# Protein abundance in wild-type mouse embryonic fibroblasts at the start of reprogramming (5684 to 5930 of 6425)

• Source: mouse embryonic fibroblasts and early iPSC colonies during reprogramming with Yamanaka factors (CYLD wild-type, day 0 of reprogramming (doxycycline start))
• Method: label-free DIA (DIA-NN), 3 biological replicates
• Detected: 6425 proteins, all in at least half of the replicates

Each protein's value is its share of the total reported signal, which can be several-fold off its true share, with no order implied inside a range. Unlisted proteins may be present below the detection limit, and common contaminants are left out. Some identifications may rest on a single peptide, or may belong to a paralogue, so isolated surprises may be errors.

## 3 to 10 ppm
Abcb6 (ATP-binding cassette sub-family B member 6) [Q9DC29]; Abi3 (ABI gene family member 3) [Q8BYZ1]; Acbd6 (Acyl-CoA-binding domain-containing protein 6) [Q9D061]; Add3 (Gamma-adducin) [Q9QYB5]; Afg1l (AFG1-like ATPase) [Q3V384]; Agpat1 (1-acyl-sn-glycerol-3-phosphate acyltransferase alpha) [O35083]; Akt1s1 (Proline-rich AKT1 substrate 1) [Q9D1F4]; Alg13 (UDP-N-acetylglucosamine transferase subunit ALG13) [Q9D8C3]; Ammecr1 (Nuclear protein AMMECR1) [Q9JHT5]; Arhgap18 (Rho GTPase-activating protein 18) [Q8K0Q5]; Arhgap33 (Rho GTPase-activating protein 33) [Q80YF9]; Ark2n (Protein ARK2N) [Q8BH50]; Arl5a (ADP-ribosylation factor-like protein 5A) [Q80ZU0]; Armc10 (Armadillo repeat-containing protein 10) [Q9D0L7]; Armh3 (Armadillo-like helical domain-containing protein 3) [Q6PD19]; Arrb2 (Beta-arrestin-2) [Q91YI4]; Arv1 (Protein ARV1) [Q9D0U9]; Atad2b (ATPase family, AAA domain-containing 2B) [E9Q166]; Atg16l1 (Autophagy-related protein 16-1) [Q8C0J2]; Atg2b (Autophagy-related protein 2 homolog B) [Q80XK6]; AW551984 (Expressed sequence AW551984) [Q8BGF0]; Banp (Protein BANP) [Q8VBU8]; Bcas2 (Pre-mRNA-splicing factor SPF27) [Q9D287]; Bfar (Bifunctional apoptosis regulator) [Q8R079]; Bmp2k (BMP-2-inducible protein kinase) [Q91Z96]; Bola1 (BolA-like protein 1) [Q9D8S9]; Brpf1 (Peregrin) [B2RRD7]; Cacna2d1 (Voltage-dependent calcium channel subunit alpha-2/delta-1) [O08532]; Ccdc136 (Coiled-coil domain-containing protein 136) [Q3TVA9].
Ccnb2 (G2/mitotic-specific cyclin-B2) [P30276]; Ccnt2 (Cyclin-T2) [Q7TQK0]; Ccz1 (Vacuolar fusion protein CCZ1 homolog) [Q8C1Y8]; Cdc123 (Translation initiation factor eIF2 assembly protein) [Q8CII2]; Cdr2 (Cerebellar degeneration-related protein 2) [P97817]; Chchd4 (Mitochondrial intermembrane space import and assembly protein 40) [Q8VEA4]; Clcn4 (H(+)/Cl(-) exchange transporter 4) [Q61418]; Clp1 (Polyribonucleotide 5'-hydroxyl-kinase Clp1) [Q99LI9]; Cluap1 (Clusterin-associated protein 1) [Q8R3P7]; Cmc2 (COX assembly mitochondrial protein 2 homolog) [Q8K199]; Cmtm3 (CKLF-like MARVEL transmembrane domain-containing protein 3) [Q99LJ5]; Coq3 (Ubiquinone biosynthesis O-methyltransferase, mitochondrial) [Q8BMS4]; Coro7 (Coronin-7) [Q9D2V7]; Cpeb4 (Cytoplasmic polyadenylation element-binding protein 4) [Q7TN98]; Cpped1 (Serine/threonine-protein phosphatase CPPED1) [Q8BFS6]; Cry1/Cry2 (Cryptochrome-1) [P97784]; Cstf2 (Cleavage stimulation factor subunit 2) [Q8BIQ5]; Ctdsp2 (Carboxy-terminal domain RNA polymerase II polypeptide A small phosphatase 2) [Q8BX07]; Ctsh (Pro-cathepsin H) [P49935]; Cyp4f14 (Leukotriene-B4 omega-hydroxylase 3) [Q9EP75]; Cyp4f16 (Cytochrome P450, family 4, subfamily f, polypeptide 37) [Q3V1F1]; Daglb (Diacylglycerol lipase-beta) [Q91WC9]; Dcun1d3 (DCN1-like protein 3) [Q8K0V2]; Dkk3 (Dickkopf-related protein 3) [Q9QUN9]; Dnajb14 (DnaJ homolog subfamily B member 14) [Q149L6]; Dock4 (Dedicator of cytokinesis protein 4) [P59764]; Dop1a (Protein DOP1A) [Q8BL99]; Dtl (Denticleless protein homolog) [Q3TLR7]; Dynll2 (Dynein light chain 2, cytoplasmic) [Q9D0M5].
E2f4 (Transcription factor E2F4) [Q8R0K9]; Ebpl (Emopamil-binding protein-like) [Q9D0P0]; Ect2 (Protein ECT2) [Q07139]; Edem3 (ER degradation-enhancing alpha-mannosidase-like protein 3) [Q2HXL6]; Egln1 (Egl nine homolog 1) [Q91YE3]; Endog (Endonuclease G, mitochondrial) [O08600]; Enpp4 (Bis(5'-adenosyl)-triphosphatase enpp4) [Q8BTJ4]; Eral1 (GTPase Era, mitochondrial) [Q9CZU4]; Ercc2 (General transcription and DNA repair factor IIH helicase subunit XPD) [O08811]; Erich1 (Glutamate-rich 1) [E9PY43]; Fam104a (Family with sequence similarity 104, member A) [A2A6P4]; Fam117b (Protein FAM117B) [Q3U3E2]; Fam83d (Protein FAM83D) [Q9D7I8]; Fbxl20 (F-box/LRR-repeat protein 20) [Q9CZV8]; Fcsk (L-fucose kinase) [Q7TMC8]; Fhip1b (FHF complex subunit HOOK-interacting protein 1B) [Q3U2I3]; Fig4 (Polyphosphoinositide phosphatase) [Q91WF7]; FRRS1 (Ferric-chelate reductase 1) [Q8K385]; Fuca2 (Plasma alpha-L-fucosidase) [Q99KR8]; Fxn (Frataxin, mitochondrial) [O35943]; Garre1 (Granule-associated Rac and RHOG effector 1) [Q8C5X1]; Gas1 (Growth arrest-specific protein 1) [Q01721]; Gas7 (Growth arrest-specific protein 7) [Q60780]; Gatb (Glutamyl-tRNA(Gln) amidotransferase subunit B, mitochondrial) [Q99JT1]; Gatm (Glycine amidinotransferase, mitochondrial) [Q9D964]; Gdap2 (Ganglioside-induced differentiation-associated protein 2) [Q9DBL2]; Gdpd1 (Lysophospholipase D GDPD1) [Q9CRY7]; Gemin6 (Gem-associated protein 6) [Q9CX53]; Ggh (Gamma-glutamyl hydrolase) [Q9Z0L8].
Gli3 (Transcriptional activator GLI3) [Q61602]; Gm50478 (Predicted gene, 50478) [A0A494BB10]; Gpn3 (GPN-loop GTPase 3) [Q9D3W4]; Gse1 (Genetic suppressor element 1) [Q3U3C9]; Gtf3a (Transcription factor IIIA) [Q8VHT7]; H2-Q7/H2-Q8/H2-Q9 (H-2 class I histocompatibility antigen, Q7 alpha chain) [P14429]; Hjurp (Holliday junction recognition protein) [Q6PG16]; Hmg20b (SWI/SNF-related matrix-associated actin-dependent regulator of chromatin subfamily E member 1-related) [Q9Z104]; Hspb8 (Heat shock protein beta-8) [Q9JK92]; Hus1 (Checkpoint protein HUS1) [Q8BQY8]; Hycc1 (Hyccin) [Q6P9N1]; Ifi204 (Interferon-activable protein 204) [P0DOV2]; Ipo13 (Importin-13) [Q8K0C1]; Isoc1 (Isochorismatase domain-containing protein 1) [Q91V64]; Itga9 (Integrin alpha-9) [B8JK39]; Itpr2 (Inositol 1,4,5-trisphosphate-gated calcium channel ITPR2) [Q9Z329]; Jade3 (Protein Jade-3) [Q6IE82]; Kdm5a (Lysine-specific demethylase 5A) [Q3UXZ9]; Keap1 (Kelch-like ECH-associated protein 1) [Q9Z2X8]; Kifap3 (Kinesin-associated protein 3) [P70188]; Klf13 (Krueppel-like factor 13) [Q9JJZ6]; Klhl11 (Kelch-like protein 11) [Q8CE33]; Kmt2e/Map3k12 (Inactive histone-lysine N-methyltransferase 2E) [Q3UG20]; Lamtor4 (Ragulator complex protein LAMTOR4) [Q8CF66]; Ldlrap1 (Low density lipoprotein receptor adapter protein 1) [Q8C142]; Ltbr (Tumor necrosis factor receptor superfamily member 3) [P50284]; Lysmd2 (LysM and putative peptidoglycan-binding domain-containing protein 2) [Q9D7V2]; Magee1 (Melanoma-associated antigen E1) [Q6PCZ4]; Map7d2 (MAP7 domain-containing protein 2) [A2AG50].
Matn2 (Matrilin-2) [O08746]; Mcm10 (Protein MCM10 homolog) [Q0VBD2]; Mcur1 (Mitochondrial calcium uniporter regulator 1) [Q9CXD6]; Mdk (Midkine) [P12025]; Med15 (Mediator of RNA polymerase II transcription subunit 15) [Q924H2]; Med18 (Mediator of RNA polymerase II transcription subunit 18) [Q9CZ82]; Med4 (Mediator of RNA polymerase II transcription subunit 4) [Q9CQA5]; Mex3c (RNA-binding E3 ubiquitin-protein ligase MEX3C) [Q05A36]; Mfap2 (Microfibrillar-associated protein 2) [P55002]; Mgll (Monoglyceride lipase) [O35678]; Midn (Midnolin) [Q3TPJ7]; Mlxip (MLX-interacting protein) [Q2VPU4]; Mpv17 (Mitochondrial inner membrane protein Mpv17) [P19258]; Mrpl23 (Large ribosomal subunit protein uL23m) [O35972]; Mrpl50 (Large ribosomal subunit protein mL50) [Q8VDT9]; Mtg1 (Mitochondrial ribosome-associated GTPase 1) [Q8R2R6]; Mtmr1 (Phosphatidylinositol-3-phosphate phosphatase MTMR1) [Q9Z2C4]; Myo10 (Unconventional myosin-X) [F8VQB6]; Naf1 (H/ACA ribonucleoprotein complex non-core subunit NAF1) [Q3UMQ8]; Ncoa4 (Nuclear receptor coactivator 4) [Q5U4H9]; Ndfip2 (NEDD4 family-interacting protein 2) [Q91ZP6]; Ndufab1 (Acyl carrier protein, mitochondrial) [Q9CR21]; Ndufb2 (NADH dehydrogenase [ubiquinone] 1 beta subcomplex subunit 2, mitochondrial) [Q9CPU2]; Ndufb8 (NADH dehydrogenase [ubiquinone] 1 beta subcomplex subunit 8, mitochondrial) [Q9D6J5]; Nfrkb (Nuclear factor related to kappa-B-binding protein) [Q6PIJ4]; Nfyb (Nuclear transcription factor Y subunit beta) [P63139]; Nhsl1 (NHS-like protein 1) [Q8CAF4]; Nktr (NK-tumor recognition protein) [P30415]; Nmnat1 (Nicotinamide/nicotinic acid mononucleotide adenylyltransferase 1) [Q9EPA7].
Nnmt (Nicotinamide N-methyltransferase) [O55239]; Notch1 (Neurogenic locus notch homolog protein 1) [Q01705]; Npnt (Nephronectin) [Q91V88]; Npr2 (Atrial natriuretic peptide receptor 2) [Q6VVW5]; Nr1d2 (Nuclear receptor subfamily 1 group D member 2) [Q60674]; Nradd (Death domain-containing membrane protein NRADD) [Q8CJ26]; Nrde2 (Nuclear exosome regulator NRDE2) [Q80XC6]; Nsmce4a (Non-structural maintenance of chromosomes element 4) [G3XA30]; Ntmt1 (N-terminal Xaa-Pro-Lys N-methyltransferase 1) [Q8R2U4]; Oard1 (ADP-ribose glycohydrolase OARD1) [Q8R5F3]; Opa3 (Optic atrophy 3 protein homolog) [Q505D7]; Osmr (Oncostatin-M-specific receptor subunit beta) [O70458]; Pank2 (Pantothenate kinase 2, mitochondrial) [Q7M753]; Pank4 (4'-phosphopantetheine phosphatase) [Q80YV4]; Paxbp1 (PAX3- and PAX7-binding protein 1) [P58501]; Paxip1 (PAX-interacting protein 1) [Q6NZQ4]; Pbx1 (Pre-B-cell leukemia transcription factor 1) [P41778]; Pbx3/Pbx2/Pbx1 (Pre-B-cell leukemia transcription factor 3) [O35317]; Pde4dip (Myomegalin) [Q80YT7]; Phf8 (Histone lysine demethylase PHF8) [Q80TJ7]; Plcb2 (1-phosphatidylinositol 4,5-bisphosphate phosphodiesterase beta-2) [A3KGF7]; Pms2 (Mismatch repair endonuclease PMS2) [P54279]; Polr2i (DNA-directed RNA polymerase II subunit RPB9) [P60898]; Pptc7 (Protein phosphatase PTC7 homolog) [Q6NVE9]; Prmt9 (Protein arginine N-methyltransferase 9) [Q3U3W5]; Prr12 (Proline-rich protein 12) [E9PYL2]; Q922M7 (Ashwin); Rab2b (Ras-related protein Rab-2B) [P59279]; Rab3a (Ras-related protein Rab-3A) [P63011].
Rab43 (Ras-related protein Rab-43) [Q8CG50]; Rapgef1 (Rap guanine nucleotide exchange factor (GEF) 1) [Q3UHC1]; Rapgef2 (Rap guanine nucleotide exchange factor 2) [Q8CHG7]; Rcbtb2 (RCC1 and BTB domain-containing protein 2) [Q99LJ7]; Rcor1 (REST corepressor 1) [Q8CFE3]; Recql4 (ATP-dependent DNA helicase Q4) [Q75NR7]; Rest (RE1-silencing transcription factor) [Q8VIG1]; Rgp1 (RAB6A-GEF complex partner protein 2) [Q8BHT7]; Rgs10 (Regulator of G-protein signaling 10) [Q9CQE5]; Rnf4 (E3 ubiquitin-protein ligase RNF4) [Q9QZS2]; Sass6 (Spindle assembly abnormal protein 6 homolog) [Q80UK7]; Saysd1 (SAYSvFN domain-containing protein 1) [Q8K190]; Scap (Sterol regulatory element-binding protein cleavage-activating protein) [Q6GQT6]; Sdf4 (45 kDa calcium-binding protein) [Q61112]; Sec22a (Vesicle-trafficking protein SEC22a) [Q8BH47]; Serpinb9 (Leukocyte elastase inhibitor) [O08797]; Sgce (Epsilon-sarcoglycan) [O70258]; Sgf29 (SAGA-associated factor 29) [Q9DA08]; Shprh (E3 ubiquitin-protein ligase SHPRH) [Q7TPQ3]; Siae (Sialate O-acetylesterase) [P70665]; Sirpa (Tyrosine-protein phosphatase non-receptor type substrate 1) [P97797]; Slc25a32 (Solute carrier family 25 member 32) [Q8BMG8]; Slc30a6 (Zinc transporter 6) [Q8BJM5]; Slc35a1 (CMP-sialic acid transporter) [Q61420]; Slc8a1 (Sodium/calcium exchanger 1) [P70414]; Slx9 (Ribosome biogenesis protein SLX9 homolog) [P58468]; Smco4 (Single-pass membrane and coiled-coil domain-containing protein 4) [Q9JIS3]; Spcs1 (Signal peptidase complex subunit 1) [Q9D958]; Spindoc (Spindlin interactor and repressor of chromatin-binding protein) [Q05AH6].
Stx16 (Syntaxin-16) [Q8BVI5]; Svep1 (Sushi, von Willebrand factor type A, EGF and pentraxin domain-containing protein 1) [A2AVA0]; Synrg (Synergin gamma) [Q5SV85]; Taok2 (Serine/threonine-protein kinase TAO2) [Q6ZQ29]; Tcf7l2 (Transcription factor 7-like 2) [Q924A0]; Tex2 (Testis-expressed protein 2) [Q6ZPJ0]; Tex30 (Testis-expressed protein 30) [Q3TUU5]; Tgoln1 (Trans-Golgi network integral membrane protein 1) [Q62313]; Ticrr (Treslin) [Q8BQ33]; Tinf2 (TERF1-interacting nuclear factor 2) [Q9QXG9]; Tlk1 (Serine/threonine-protein kinase tousled-like 1) [Q8C0V0]; Tmem164 (Transmembrane protein 164) [Q6PHN7]; Tmem181a (Transmembrane protein 181A) [A0A338P7C9]; Tmem238 (Transmembrane protein 238) [A9JSM3]; Tnfaip3 (Tumor necrosis factor alpha-induced protein 3) [Q60769]; Tprkb (EKC/KEOPS complex subunit Tprkb) [Q8QZZ7]; Trappc5 (Trafficking protein particle complex subunit 5) [Q9CQA1]; Trappc9 (Trafficking protein particle complex subunit 9) [Q3U0M1]; Trim26 (Tripartite motif-containing protein 26) [Q99PN3]; Trim27 (Zinc finger protein RFP) [Q62158]; Trnau1ap (tRNA selenocysteine 1-associated protein 1) [Q80VC6]; Trub1 (Pseudouridylate synthase TRUB1) [Q8C0D0]; Tsc2 (Tuberin) [Q61037]; Ttc17 (Tetratricopeptide repeat protein 17) [E9PVB5]; Twsg1 (Twisted gastrulation protein homolog 1) [Q9EP52]; Ube2f (NEDD8-conjugating enzyme UBE2F) [Q9CY34]; Usp22 (Ubiquitin carboxyl-terminal hydrolase 22) [Q5DU02]; Usp32 (Ubiquitin carboxyl-terminal hydrolase 32) [F8VPZ3]; Usp38 (Ubiquitin carboxyl-terminal hydrolase 38) [Q8BW70].
Usp40 (Ubiquitin carboxyl-terminal hydrolase 40) [Q8BWR4]; Vangl1 (Vang-like protein 1) [Q80Z96]; Vti1a (Vesicle transport through interaction with t-SNAREs homolog 1A) [O89116]; Wdr35 (WD repeat-containing protein 35) [Q8BND3]; Wdr37 (WD repeat-containing protein 37) [Q8CBE3]; Wdr41 (WD repeat-containing protein 41) [Q3UDP0]; Wdr59 (GATOR2 complex protein WDR59) [Q8C0M0]; Zbtb1 (Zinc finger and BTB domain-containing protein 1) [Q91VL9]; Zcchc7 (Zinc finger CCHC domain-containing protein 7) [B1AX39]; Zeb1/Zeb2 (Zinc finger E-box-binding homeobox 1) [Q64318]; Zfand1 (AN1-type zinc finger protein 1) [Q8BFR6]; Zfp825 (Zinc finger protein 825) [A0A1Y7VK00]; Zfp9 (Zinc finger protein 9) [Q8BIS1]; Znf143 (Zinc finger protein 143) [O70230]; Zrsr2-ps1 (U2 small nuclear ribonucleoprotein auxiliary factor 35 kDa subunit-related protein 2-like) [Q64707].